# Mus musculus Bcan (Brevican core protein)

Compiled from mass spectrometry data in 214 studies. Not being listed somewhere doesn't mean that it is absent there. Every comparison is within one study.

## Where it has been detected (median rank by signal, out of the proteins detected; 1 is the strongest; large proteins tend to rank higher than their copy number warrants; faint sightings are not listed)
cerebrospinal fluid: rank 84 of 900 (8 studies, middle half 63 to 100)
thalamus: rank 230 of 5200 (2 studies, 210 to 240)
midbrain: rank 280 of 5100 (1 study)
hippocampus: rank 250 of 4100 (47 studies, middle half 220 to 350)
hypothalamus: rank 250 of 3900 (9 studies, middle half 240 to 280)
dentate gyrus: rank 270 of 3800 (2 studies, 110 to 430)
cerebral cortex: rank 330 of 4500 (15 studies, middle half 230 to 410)
brain: rank 330 of 4400 (47 studies, middle half 220 to 500)
prefrontal cortex: rank 390 of 5600 (4 studies, 200 to 820)
corpus callosum: rank 370 of 5100 (2 studies, 320 to 430)
striatum: rank 380 of 4900 (10 studies, middle half 320 to 540)
medial forebrain bundle: rank 220 of 1500 (1 study)
caudate putamen: rank 220 of 1500 (1 study)
spinal cord: rank 350 of 3300 (6 studies, 170 to 540)
ventral mesencephalon: rank 240 of 1500 (1 study)
brainstem: rank 450 of 5000 (2 studies, 280 to 620)
cortex: rank 400 of 2500 (5 studies, 260 to 800)
hippocampal CA pyramidal cell layer: rank 480 of 3800 (1 study)
motor cortex: rank 360 of 2100 (1 study)
nucleus accumbens: rank 340 of 1700 (4 studies, 190 to 900)
ventral tegmental area: rank 470 of 3200 (1 study)
brain interstitial fluid: rank 190 of 510 (1 study)
cerebellum: rank 500 of 3500 (12 studies, middle half 290 to 610)
olfactory bulb: rank 580 of 3600 (3 studies, 240 to 2200)
hippocampal graft (Homo sapiens with Mus musculus): rank 850 of 7600 (1 study)
frontal cortex: rank 760 of 4200 (3 studies, 750 to 1700)
dentate gyrus granule cell layer: rank 730 of 3700 (1 study)
hippocampal slice culture: rank 630 of 1800 (1 study)
neural stem cells: rank 1000 of 4000 (1 study)
astrocytes: rank 1400 of 6200 (1 study)
circle of Willis: rank 1200 of 4000 (1 study)
cerebral microvessels: rank 1400 of 2300 (1 study)
hippocampal neurons: rank 2600 of 7300 (2 studies, 2400 to 2800)
forebrain: rank 2200 of 4700 (2 studies, 310 to 4000)
primary neurons: rank 3100 of 9200 (1 study)
spinal cord neural stem cells: rank 2600 of 5400 (1 study)
cortical neurons: rank 2600 of 5400 (4 studies, 1700 to 5200)
cortico-hippocampal neurons: rank 2300 of 3800 (1 study)
microglia: rank 3700 of 6800 (4 studies, 2000 to 5300)
neocortex: rank 3300 of 5100 (1 study)
spinal cord stem cell cultures: rank 3400 of 4900 (1 study)
dorsal root ganglion: rank 4600 of 8800 (2 studies, 3800 to 5500)
BV-2 cells: rank 5500 of 8100 (1 study)

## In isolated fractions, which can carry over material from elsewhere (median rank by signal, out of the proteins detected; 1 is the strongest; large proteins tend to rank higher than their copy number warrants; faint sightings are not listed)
brain, peptide fraction (molecular weight cut-off filtrate): rank 16 of 630 (1 study)
primary neurons, secretome: rank 11 of 97 (1 study)
cerebral cortex, cytosol: rank 220 of 8200 (1 study)
hippocampus, soluble fraction: rank 95 of 1500 (1 study)
hippocampus, cytosol: rank 250 of 7800 (1 study)
spinal cord, insoluble fraction: rank 180 of 3800 (1 study)
cerebrospinal fluid, depleted of abundant proteins: rank 57 of 220 (1 study)
frontal cortex, synaptosomes: rank 220 of 2800 (1 study)
brain, nucleus: rank 260 of 3100 (1 study)
brain, extracellular vesicles: rank 190 of 1300 (3 studies, 140 to 230)
brain, RNA-bound proteins (XRNAX): rank 160 of 670 (1 study)
cerebral cortex, synaptoneurosomes: rank 600 of 8600 (1 study)
brain, synaptoneurosomes: rank 460 of 4300 (1 study)
hippocampus, synaptosomes: rank 520 of 4800 (5 studies, 210 to 910)
inferior colliculus, synaptosome-enriched P2 fraction: rank 570 of 4700 (1 study)
cerebral cortex, synaptosomes: rank 700 of 6400 (2 studies, 590 to 810)
striatum, synaptosomes: rank 810 of 7800 (1 study)
brain, membranes: rank 560 of 3700 (4 studies, 240 to 1200)
cerebral cortex, synaptic fraction: rank 400 of 1700 (1 study)
cancer-associated fibroblasts, culture medium: rank 650 of 3400 (1 study)
brain, pericentric heterochromatin: rank 630 of 2800 (1 study)
hippocampus, FACS-sorted mossy fiber synaptosomes: rank 590 of 2400 (1 study)
forebrain excitatory neurons, nucleus: rank 630 of 2100 (1 study)
hippocampus, P2 membrane fraction: rank 740 of 2900 (1 study)
hippocampus, synaptic membranes: rank 760 of 2900 (1 study)
prefrontal cortex, synaptic membranes: rank 820 of 3100 (1 study)
cerebellum, synaptic membranes: rank 820 of 3000 (1 study)
astrocytes, culture medium: rank 880 of 3400 (1 study)
brain, synaptic vesicles: rank 930 of 3100 (1 study)
brain and spinal cord, myelin: rank 1200 of 4400 (1 study)

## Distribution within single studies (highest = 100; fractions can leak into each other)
brain 100, liver 20, kidney 16
brain 100, liver 19, kidney 16
brain 100
dorsal spinal cord 100, dorsal root ganglion 4, paw skin 2, sciatic nerve 1
hippocampus 100, septum 97, striatum 94, tectum 91, down to olfactory bulb 48

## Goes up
4 weeks vs 1 week of age [brain of C57BL/6J mice]: 3.3× (n=9)
P0 vs E17 [neocortex lysate of CD-1 mice]: 3.8× (n=3)
iRhom1 knockout vs wild type [secretome of primary mouse neurons in culture]: 2.3× (n=6)

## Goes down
APP transgenic vs wild type, both vehicle-treated [cortical membrane fraction of female B6C3F1/J mice, reconstituted in peptidiscs]: 2.5× (n=3)
A30P alpha-synuclein transgenic vs wild type, at 18 months of age [cerebrospinal fluid of mice]: 1.6× (n=6)
18 months vs 3 months of age, A30P transgenic [cerebrospinal fluid of mice]: 1.6× (n=6)
heterozygous Chchd10 mutant knock-in vs wild type [heart tissue of mice]: 1.3× (n=4)
APP NL-G-F knock-in vs wild type, 12 months old [CD11b-positive microglia isolated from cerebrum of mice]: 2.1× (n=3)

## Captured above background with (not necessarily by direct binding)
anti-IgLON5 antibody-induced IgLON5 cluster proximity labeling vs control IgG labeling [primary hippocampal neurons from wild-type neonatal mice cultured to DIV12, biotinylated by antibody-guided proximity labeling]: 3.4× (n=4)
APEX2 labeling vs APEX2-negative control [streptavidin pull-downs from medial forebrain bundle of adult mice with APEX2 expressed in dopaminergic neurons]: quantified only in MFB APEX2 (n=4)

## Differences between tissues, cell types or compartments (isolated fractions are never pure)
MDVs vs parental mitochondria, PINK1 wild-type [Mus musculus brain]: 5.3× higher (n=3)
MDVs vs parental mitochondria, PINK1 knockout [Mus musculus brain]: 6.2× higher (n=3)
brain capillary fraction vs whole brain lysate [Mus musculus]: 7.6× lower (n=4)
isolated brain endothelial cells vs full brain tissue [Mus musculus]: 130× lower (n=4)
dorsal spinal cord vs dorsal root ganglia [Mus musculus]: 24× higher (n=6)
kidney vs brain [Mus musculus]: 6.4× lower (n=2)
kidney vs brain [Mus musculus]: 6.3× lower (n=2)
liver vs brain [Mus musculus]: 4.9× lower (n=2)
liver vs brain [Mus musculus]: 5.4× lower (n=2)

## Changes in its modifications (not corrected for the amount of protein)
S224 phosphorylation (Q61361): pilocarpine-induced status epilepticus vs mock treatment, both 24 h after, diazepam given to both [hippocampus of adult male C57BL/6N mice]: 1.6× lower (n=4)
S29 phosphorylation (Q61361): pilocarpine-induced status epilepticus vs mock treatment, both 24 h after, diazepam given to both [hippocampus of adult male C57BL/6N mice]: 2× lower (n=4)
S30 phosphorylation (Q61361): pilocarpine-induced status epilepticus vs mock treatment, both 24 h after, diazepam given to both [hippocampus of adult male C57BL/6N mice]: 3.3× lower (n=4)
S414 phosphorylation (Q61361): pilocarpine-induced status epilepticus vs mock treatment, both 24 h after, diazepam given to both [hippocampus of adult male C57BL/6N mice]: 3.6× lower (n=4)
S546 phosphorylation (Q61361): pilocarpine-induced status epilepticus vs mock treatment, both 4 h after, diazepam given to both [hippocampus of adult male C57BL/6N mice]: 1.6× higher (n=4)
S546 phosphorylation (Q61361): pilocarpine-induced status epilepticus vs mock treatment, both 24 h after, diazepam given to both [hippocampus of adult male C57BL/6N mice]: 3.1× higher (n=4)
S587 phosphorylation (Q61361): K3 tauopathy transgenic vs wild type, both vehicle-treated [brain hemispheres of mice]: 1.3× lower (n=4)
S587 phosphorylation (Q61361): pilocarpine-induced status epilepticus vs mock treatment, both 4 h after, diazepam given to both [hippocampus of adult male C57BL/6N mice]: 1.4× lower (n=4)
S587 phosphorylation (Q61361): pilocarpine-induced status epilepticus vs mock treatment, both 24 h after, diazepam given to both [hippocampus of adult male C57BL/6N mice]: 4.3× lower (n=4)
T585 phosphorylation (Q61361): pilocarpine-induced status epilepticus vs mock treatment, both 24 h after, diazepam given to both [hippocampus of adult male C57BL/6N mice]: 1.8× lower (n=4)